# Streptomyces coelicolor pdxH – Pyridoxine/pyridoxamine 5'-phosphate oxidase

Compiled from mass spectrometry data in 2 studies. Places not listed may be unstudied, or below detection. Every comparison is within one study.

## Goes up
Streptomyces coelicolor colonies grown on SFM agar; strain 2H1A vs wild type: 2.3x (n=3)
Streptomyces coelicolor colonies grown on SFM agar; strain 2H1I vs wild type: 1.6x (n=3)
Streptomyces coelicolor colonies grown on SFM agar; strain 8H1B vs wild type: 2.4x (n=3)
Streptomyces coelicolor colonies grown on SFM agar; strain 9H1A vs wild type: 1.9x (n=3)
Streptomyces coelicolor colonies grown on SFM agar; strain 9H1B vs wild type: 2.1x (n=3)
Streptomyces coelicolor A3(2) scbA deletion strains grown on solid 79NG medium; atrA overexpression vs empty vector, both in scbA deletion strain, 27 h: 3.1x (n=3)